# Atg1 (non-specific serine/threonine protein kinase), Drosophila melanogaster [Q8MQJ7]

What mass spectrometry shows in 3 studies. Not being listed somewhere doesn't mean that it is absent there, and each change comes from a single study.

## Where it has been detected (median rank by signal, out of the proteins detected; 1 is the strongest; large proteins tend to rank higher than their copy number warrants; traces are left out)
- testis: no. 3600 of 5700 (1 study)

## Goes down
- POLγ exonuclease-deficient mtDNA mutator vs tamas wild-type control [fat body of third instar Drosophila melanogaster larvae]: 1.9x (n=4)

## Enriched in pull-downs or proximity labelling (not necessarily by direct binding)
- MIM-Emerald pull-down vs yw control pull-down [anti-GFP pull-downs from salivary glands of third instar Drosophila melanogaster larvae]: 3.9x (n=4)